== ALDH18A1 (Delta-1-pyrroline-5-carboxylate synthase) in Homo sapiens (entries 1 to 266 of 1065) ==

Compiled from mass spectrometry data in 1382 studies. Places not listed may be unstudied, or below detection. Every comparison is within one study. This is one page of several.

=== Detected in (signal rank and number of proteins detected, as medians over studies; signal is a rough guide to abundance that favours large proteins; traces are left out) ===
• Huh7 cells (Homo sapiens with MERS coronavirus)	rank 58 of 6900 (1 study)
• Huh7 cells (Homo sapiens with SARS coronavirus)	rank 62 of 6500 (1 study)
• HEK293 Flp-In cells	rank 110 of 8400 (1 study)
• bone marrow-derived mesenchymal stromal cells	rank 39 of 650 (1 study)
• proximal tubular epithelial cells	rank 130 of 6400 (1 study)
• HepAD38 cells	rank 110 of 4400 (1 study)
• VM-Cub-1 cells	rank 81 of 2400 (1 study)
• induced hepatocytes	rank 130 of 5900 (1 study)
• SW1710 cells	rank 89 of 2500 (1 study)
• D283 Med cells	rank 180 of 9600 (1 study)
• GP2d cells	rank 150 of 6200 (1 study)
• N/TERT-1 keratinocytes	rank 160 of 6900 (1 study)
• bladder cancer cell lines	rank 140 of 4900 (1 study)
• 293T cells (Homo sapiens with Severe acute respiratory syndrome coronavirus 2)	rank 190 of 7600 (1 study)
• astrocytes (Homo sapiens with Human immunodeficiency virus 1 with Severe acute respiratory syndrome coronavirus 2)	rank 170 of 5600 (1 study)
• 1411H cells	rank 100 of 2100 (1 study)
• patient-derived tumoroids	rank 200 of 6600 (1 study)
• GSC456 glioblastoma stem cells	rank 200 of 7000 (1 study)
• LS1034 cells	rank 220 of 7900 (1 study)
• RH36 cells	rank 160 of 4300 (1 study)
• SNU-423 cells	rank 200 of 6600 (1 study)
• HBLAK cells	rank 120 of 2400 (1 study)
• Flp-In T-REx 293 cells	rank 230 of 8300 (1 study)
• HepG2 cells	rank 190 of 5700 (22 studies, middle half 120 to 320)
• RERF-LC-KJ cells	rank 150 of 3300 (1 study)
• HEK293A cells	rank 170 of 4400 (1 study)
• SF188 cells	rank 140 of 2800 (1 study)
• RKO cells	rank 190 of 5200 (9 studies, middle half 150 to 240)
• TIG-3 cells	rank 220 of 6700 (1 study)
• Flp-In 293 cells	rank 240 of 7700 (1 study)
• lentoid bodies	rank 260 of 8700 (1 study)
• hepatic stellate cells	rank 220 of 6400 (1 study)
• 293T cells	rank 200 of 5400 (2 studies, 190 to 220)
• Expi293F cells	rank 160 of 3400 (1 study)
• PEO1 cells	rank 230 of 6300 (1 study)
• myospheres	rank 140 of 2500 (1 study)
• astrocytes (Homo sapiens with Severe acute respiratory syndrome coronavirus 2)	rank 220 of 5600 (1 study)
• Huh7 cells (Homo sapiens with Severe acute respiratory syndrome coronavirus 2)	rank 230 of 5900 (2 studies, 77 to 370)
• KM12 cells	rank 220 of 5500 (2 studies)
• NCI-H929 cells	rank 280 of 8500 (1 study)
• LS180 cells	rank 320 of 11000 (1 study)
• low-grade serous ovarian cancer cells	rank 180 of 3400 (1 study)
• Caco-2 cells	rank 210 of 4500 (7 studies, 98 to 1800)
• VL-17A cells	rank 240 of 6100 (1 study)
• valve interstitial cells	rank 270 of 7600 (1 study)
• UPMM3 cells	rank 180 of 3200 (1 study)
• ABC-1 cells	rank 180 of 3300 (1 study)
• T-REx-293 cells	rank 270 of 7100 (2 studies, 230 to 310)
• intestinal epithelial cell monolayers	rank 240 of 5500 (1 study)
• intestinal organoid monolayers (Homo sapiens with microbial community)	rank 260 of 6300 (1 study)
• A375R cells	rank 250 of 5600 (1 study)
• RC-K8 cells	rank 290 of 7800 (1 study)
• RMG-1 cells	rank 170 of 2500 (1 study)
• KCNR cells	rank 310 of 8700 (1 study)
• Caco-2 cells (Homo sapiens with Severe acute respiratory syndrome coronavirus 2)	rank 240 of 5100 (4 studies, 130 to 260)
• 3D intestinal model (Homo sapiens with Entamoeba histolytica)	rank 120 of 1200 (1 study)
• Kasumi-1 cells	rank 230 of 4500 (3 studies, 210 to 590)
• MDA-MB-231-LM2 cells	rank 260 of 5600 (1 study)
• cultured cancer cells	rank 320 of 8300 (1 study)
• HEK293T cells (Homo sapiens with Severe acute respiratory syndrome coronavirus 2)	rank 260 of 5200 (1 study)
• KG-1 cells	rank 280 of 6000 (1 study)
• iPSC-derived cardiac cells	rank 300 of 6800 (1 study)
• SCaBER cells	rank 270 of 5400 (1 study)
• MAST109 cells	rank 340 of 8700 (1 study)
• SW480 and SW620 cells	rank 230 of 3700 (1 study)
• PSN1 cells	rank 360 of 8900 (1 study)
• HL-60 cells	rank 260 of 4600 (6 studies, 160 to 890)
• prostate cancer organoids	rank 320 of 7100 (1 study)
• JJN-3 cells	rank 350 of 8400 (1 study)
• MCF7 and T47D cells	rank 330 of 7400 (1 study)
• cultured breast cell line	rank 320 of 6900 (1 study)
• HFFF-TERT fibroblasts (Homo sapiens with Human betaherpesvirus 5)	rank 320 of 7000 (2 studies, 250 to 390)
• SK-N-BE(2) cells (Homo sapiens with Human alphaherpesvirus 3)	rank 290 of 5600 (1 study)
• Mast97 cells	rank 360 of 8700 (1 study)
• SNU-C5 cells (Homo sapiens with Escherichia coli)	rank 370 of 9100 (1 study)
• lymphoblastoid cells	rank 240 of 3600 (2 studies, 200 to 280)
• bone marrow stromal stem cells	rank 240 of 3700 (1 study)
• kidney tubular epithelial cells	rank 390 of 9200 (1 study)
• SU-DIPGXIII cells	rank 210 of 2600 (1 study)
• imBMEP-A cells	rank 240 of 3500 (1 study)
• H4 cells	rank 300 of 5100 (1 study)
• ovarian clear cell carcinoma cells	rank 320 of 6100 (1 study)
• SKOV3-IP1 cells	rank 330 of 6300 (1 study)
• KYSE-270 cells	rank 390 of 8300 (1 study)
• enteroids	rank 340 of 6300 (1 study)
• cervical squamous cell carcinoma cells	rank 340 of 6300 (1 study)
• pancreas	rank 290 of 4500 (5 studies, 210 to 1800)
• RD cells	rank 380 of 7700 (2 studies, 120 to 630)
• A549 cells (Homo sapiens with Human adenovirus C serotype 5)	rank 320 of 5600 (1 study)
• Huh7 cells	rank 350 of 6500 (14 studies, middle half 210 to 600)
• Hep3B2.1-7 cells	rank 350 of 6600 (1 study)
• embryonic stem cells	rank 360 of 7100 (6 studies, 110 to 1400)
• SK-MEL-28 cells	rank 360 of 7000 (2 studies, 300 to 420)
• Ishikawa cells	rank 320 of 5400 (2 studies, 140 to 490)
• OV231 cells	rank 370 of 7200 (1 study)
• renal proximal tubular epithelial cells (Homo sapiens with BK polyomavirus)	rank 380 of 7500 (1 study)
• OMM2.3 cells	rank 250 of 3300 (1 study)
• U1 cells (Homo sapiens with Human immunodeficiency virus 1)	rank 360 of 6400 (1 study)
• KG-1a cells	rank 340 of 6000 (1 study)
• C-28/I2 cells	rank 280 of 3800 (1 study)
• pericytes	rank 360 of 6500 (1 study)
• renal proximal tubular epithelial cells	rank 390 of 7500 (1 study)
• HFF-1 cells (Homo sapiens with Human betaherpesvirus 5)	rank 320 of 5100 (1 study)
• RD cells (Homo sapiens with Enterovirus A71)	rank 230 of 2600 (1 study)
• olfactory neuroepithelial cells	rank 250 of 2900 (1 study)
• HEK293T cells	rank 310 of 4700 (50 studies, middle half 220 to 490)
• gastric cancer cell lines	rank 400 of 7500 (1 study)
• dermal lymphatic endothelial cells	rank 310 of 4600 (1 study)
• SKM-1 cells	rank 360 of 6000 (1 study)
• SNU-C5 cells	rank 410 of 8000 (1 study)
• HFFF2 cells	rank 380 of 6700 (1 study)
• U251 cells	rank 340 of 5400 (3 studies, 270 to 600)
• ME-1 cells	rank 360 of 5800 (1 study)
• prostate tumor orthograft (Homo sapiens with Mus musculus)	rank 260 of 3000 (1 study)
• SK-N-BE(2) cells	rank 390 of 6600 (2 studies, 220 to 560)
• SW620 cells	rank 340 of 5000 (6 studies, 180 to 1000)
• MRC-5 cells (Homo sapiens with Simian adenovirus Y25 with Severe acute respiratory syndrome coronavirus 2)	rank 370 of 5900 (1 study)
• colon organoids	rank 280 of 3300 (3 studies, 96 to 1100)
• fibroblasts (Homo sapiens with Human betaherpesvirus 5)	rank 400 of 6900 (1 study)
• PLB-985 cells	rank 370 of 5900 (1 study)
• head and neck squamous cell carcinoma tumor	rank 460 of 9200 (1 study)
• intestine	rank 250 of 2600 (1 study)
• UM-UC-3 cells	rank 310 of 4100 (2 studies, 240 to 380)
• SD-1 cells	rank 370 of 5700 (1 study)
• QBI-293 cells	rank 410 of 7000 (1 study)
• COR-L24 cells	rank 450 of 8500 (1 study)
• hepatic progenitor cells	rank 290 of 3400 (1 study)
• 3D intestinal model	rank 160 of 1100 (1 study)
• BT-549 cells	rank 380 of 5900 (4 studies, 190 to 560)
• hepatocyte-like cells	rank 290 of 3300 (1 study)
• SW48 cells	rank 290 of 3400 (1 study)
• OE33 cells	rank 340 of 4600 (2 studies, 250 to 430)
• MKN cells	rank 240 of 2200 (1 study)
• LNCaP-abl cells	rank 220 of 1900 (1 study)
• SaOS-2 cells	rank 380 of 5400 (2 studies, 350 to 400)
• OVCAR-8 cells	rank 400 of 6000 (3 studies, 220 to 1300)
• osteoblasts	rank 430 of 7100 (1 study)
• 92-1 cells	rank 280 of 2900 (1 study)
• HEK293 cells	rank 390 of 5500 (52 studies, middle half 260 to 530)
• HAP1 cells	rank 450 of 7000 (12 studies, middle half 360 to 610)
• GAMG cells	rank 440 of 7000 (2 studies, 310 to 580)
• LUHMES cells	rank 370 of 4700 (2 studies, 260 to 470)
• CHME3 cells	rank 330 of 3800 (1 study)
• brainstem organoids	rank 290 of 3000 (1 study)
• pancreatic duct-like organoids	rank 380 of 5200 (2 studies, 380 to 390)
• neural stem cells	rank 490 of 8400 (2 studies, 360 to 620)
• HFFF2 cells (Homo sapiens with Human betaherpesvirus 5)	rank 440 of 6800 (1 study)
• KM12L4a cells	rank 400 of 5600 (1 study)
• SW1463 cells	rank 500 of 8600 (1 study)
• hTERT RPE-1 cells	rank 460 of 7100 (3 studies, 300 to 570)
• SUIT-2.028 cells	rank 230 of 1700 (1 study)
• NCI-H1568 cells	rank 460 of 7200 (1 study)
• KBM-7 cells	rank 480 of 7500 (1 study)
• liver sinusoidal endothelial cells	rank 450 of 6800 (1 study)
• SIG-M5 cells	rank 420 of 5800 (1 study)
• MKN45 cells	rank 270 of 2400 (1 study)
• LNCaP AI cells	rank 450 of 6700 (1 study)
• 1BR3-hTERT cells	rank 480 of 7400 (1 study)
• tumor	rank 440 of 6200 (1 study)
• iPS cells	rank 330 of 3400 (5 studies, 210 to 890)
• RPE1 cells	rank 310 of 3000 (6 studies, 180 to 750)
• LM3 cells	rank 410 of 5300 (1 study)
• RS4;11 cells	rank 440 of 5800 (1 study)
• osteosarcoma cells	rank 480 of 7100 (1 study)
• embryoid bodies	rank 490 of 7200 (1 study)
• 451Lu cells	rank 360 of 4000 (1 study)
• iPSC-derived astrocytes (Homo sapiens with JC polyomavirus)	rank 500 of 7600 (1 study)
• A549-ACE2 cells	rank 440 of 5700 (3 studies, 270 to 1100)
• tumor pericytes	rank 440 of 5600 (1 study)
• stem cell-derived cerebral organoids	rank 440 of 5600 (1 study)
• Tig120 fibroblasts	rank 340 of 3500 (1 study)
• C3A cells	rank 340 of 3400 (1 study)
• differentiated neural progenitor cells	rank 450 of 5900 (1 study)
• SW480 cells	rank 470 of 6500 (9 studies, middle half 460 to 920)
• HK-2 cells	rank 400 of 4600 (2 studies, 260 to 540)
• induced pluripotent stem cells	rank 500 of 7000 (20 studies, middle half 370 to 590)
• HFFF-TERT fibroblasts (Homo sapiens with Vaccinia virus)	rank 500 of 6900 (2 studies, 460 to 530)
• pancreatic β-like cell spheroids	rank 290 of 2400 (1 study)
• LNCaP cells	rank 420 of 5000 (8 studies, middle half 380 to 450)
• Mono-Mac-6 cells	rank 470 of 6000 (1 study)
• SK-N-SH cells	rank 350 of 3300 (1 study)
• KMS-34 cells	rank 410 of 4700 (1 study)
• MM6 cells	rank 460 of 5900 (1 study)
• colorectal cancer organoids	rank 410 of 4600 (4 studies, 180 to 880)
• Hs 578T cells	rank 460 of 5800 (1 study)
• pluripotent stem cells	rank 460 of 5600 (1 study)
• HFFF-TERT fibroblasts	rank 500 of 6900 (2 studies, 490 to 520)
• lymphoma cell lines	rank 580 of 9100 (1 study)
• U2OS cells	rank 420 of 4800 (20 studies, middle half 310 to 670)
• fibroblasts (Homo sapiens with Murine respirovirus)	rank 520 of 7300 (1 study)
• PL-21 cells	rank 470 of 5700 (1 study)
• SUM159PT cells	rank 460 of 5600 (6 studies, 170 to 1400)
• MelJuSo cells	rank 440 of 5000 (2 studies, 390 to 490)
• OCI-AML2 cells	rank 450 of 5200 (2 studies, 420 to 480)
• 786-O cells	rank 200 of 1100 (4 studies, 53 to 620)
• UPMM2 cells	rank 340 of 3000 (1 study)
• BE(2)-C cells	rank 460 of 5400 (2 studies, 400 to 520)
• synovial fibroblasts	rank 480 of 6000 (1 study)
• DKFZ-BT66 cells	rank 470 of 5700 (1 study)
• ovarian carcinoma	rank 410 of 4400 (1 study)
• endothelial cells	rank 320 of 2700 (2 studies, 300 to 350)
• WPMY-1 cells	rank 350 of 3100 (1 study)
• iPSC-derived endothelial cells	rank 520 of 6700 (1 study)
• CHLA-266 cells	rank 330 of 2700 (1 study)
• HCT116 cells	rank 450 of 5100 (34 studies, middle half 370 to 580)
• DLD-1 cells	rank 390 of 3800 (9 studies, middle half 300 to 490)
• ERα-CALUX cells	rank 440 of 4700 (1 study)
• U937 cells	rank 470 of 5400 (6 studies, 320 to 650)
• iPSC-derived myoblasts	rank 490 of 5700 (1 study)
• prostate cancer cells	rank 430 of 4500 (4 studies, 130 to 830)
• A673 cells	rank 500 of 5900 (2 studies, 370 to 630)
• PNT1A cells	rank 470 of 5300 (1 study)
• hTERT-BJ-5ta fibroblasts	rank 310 of 2300 (1 study)
• pericytes (Homo sapiens with Human immunodeficiency virus 1 with Severe acute respiratory syndrome coronavirus 2)	rank 520 of 6500 (1 study)
• T-ALL cells	rank 450 of 4800 (2 studies, 340 to 560)
• podocytes	rank 340 of 2700 (2 studies, 230 to 440)
• EOL-1 cells	rank 500 of 5900 (1 study)
• bone marrow mesenchymal stromal cells	rank 460 of 4800 (2 studies, 370 to 540)
• HMC3 cells	rank 590 of 8100 (2 studies, 400 to 770)
• PeTa cells	rank 400 of 3700 (1 study)
• U-87 MG cells	rank 470 of 5200 (4 studies, 440 to 830)
• glioma stem cells	rank 480 of 5300 (2 studies, 440 to 530)
• MD55A3 cells	rank 580 of 7700 (1 study)
• NCI-H1975 cells	rank 490 of 5500 (2 studies, 330 to 650)
• jejunal enterocytes	rank 520 of 6200 (1 study)
• HEL92.1.7 cells	rank 510 of 5800 (1 study)
• OVCAR-3 cells	rank 570 of 7300 (3 studies, 280 to 840)
• IMR-90 cells	rank 570 of 7500 (1 study)
• urothelial cells	rank 580 of 7500 (1 study)
• QH cells	rank 400 of 3500 (1 study)
• Burkitt lymphoma tumor	rank 460 of 4900 (1 study)
• pancreatic cancer cells	rank 530 of 6300 (3 studies, 220 to 880)
• gingival fibroblasts (Homo sapiens with Human alphaherpesvirus 1)	rank 480 of 5200 (1 study)
• A-498 cells	rank 490 of 5300 (2 studies, 380 to 600)
• TEX cells	rank 550 of 6800 (1 study)
• urothelial cells (Homo sapiens with BK polyomavirus)	rank 580 of 7500 (1 study)
• MDA-MB-415 cells	rank 430 of 4000 (1 study)
• A431/CCKBR cells	rank 400 of 3500 (1 study)
• NLF cells	rank 410 of 3600 (1 study)
• A375 cells	rank 520 of 5800 (15 studies, middle half 440 to 640)
• NCI-H1650 cells	rank 400 of 3300 (1 study)
• Calu-3 cells	rank 590 of 7400 (2 studies, 290 to 890)
• 22Rv1 cells	rank 490 of 5100 (9 studies, middle half 400 to 780)
• JeKo-1 cells	rank 510 of 5500 (1 study)
• 1321N1 cells	rank 720 of 11000 (1 study)
• HK-2 cells (Homo sapiens with Severe acute respiratory syndrome coronavirus 2)	rank 460 of 4300 (1 study)
• articular chondrocytes	rank 590 of 7200 (1 study)
• hESC-derived organoids	rank 590 of 7200 (1 study)
• HPNE cells	rank 490 of 4900 (1 study)
• SiHa cells (Homo sapiens with Human papillomavirus type 16)	rank 440 of 3900 (1 study)
• pericytes (Homo sapiens with Severe acute respiratory syndrome coronavirus 2)	rank 560 of 6500 (1 study)
• SH-SY5Y cells	rank 590 of 7100 (15 studies, middle half 450 to 970)
• OKF6/TERT1 cells	rank 450 of 4100 (1 study)
• fibroblasts	rank 530 of 5700 (6 studies, 350 to 950)
• A549-ACE2 cells (Homo sapiens with Severe acute respiratory syndrome coronavirus 2)	rank 530 of 5700 (3 studies, 270 to 1100)
• jejunal enteroids	rank 580 of 6700 (1 study)
• H226 cells	rank 400 of 3100 (1 study)
• mesenchymal stem cells	rank 490 of 4800 (4 studies, 280 to 550)
• SU.86.86 cells	rank 630 of 7900 (1 study)
• cancer-associated fibroblasts	rank 580 of 6700 (2 studies, 330 to 840)
• T47D cells	rank 470 of 4300 (8 studies, middle half 340 to 770)
• HD-MB03 cells	rank 470 of 4300 (2 studies, 420 to 530)
• OCI cells	rank 390 of 2900 (1 study)
• OCI-AML5 cells	rank 550 of 5900 (1 study)
• N/TERT keratinocytes	rank 490 of 4700 (1 study)
• A549 cells (Homo sapiens with Influenza A virus)	rank 610 of 7100 (4 studies, 420 to 850)